# YNL193W (Uncharacterized protein YNL193W), Saccharomyces cerevisiae

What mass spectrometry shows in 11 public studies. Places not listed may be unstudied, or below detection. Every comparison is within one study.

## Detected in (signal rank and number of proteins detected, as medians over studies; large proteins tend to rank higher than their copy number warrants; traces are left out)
cultured cells  #2200 of 3700 (9 studies, middle half 1800 to 2500)

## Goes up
rpn4 deletion vs wild type, both untreated [wild-type Saccharomyces cerevisiae cells grown in SCD medium]: 1.7-fold (n=4)

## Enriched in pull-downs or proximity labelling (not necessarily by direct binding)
HA-PUB1 WT pull-down vs background control pull-down [anti-HA pull-downs from Saccharomyces cerevisiae cell lysates]: 3.7-fold (n=5)
HA-PUB1 mutant N pull-down vs background control pull-down [anti-HA pull-downs from Saccharomyces cerevisiae cell lysates]: 2.6-fold (n=5)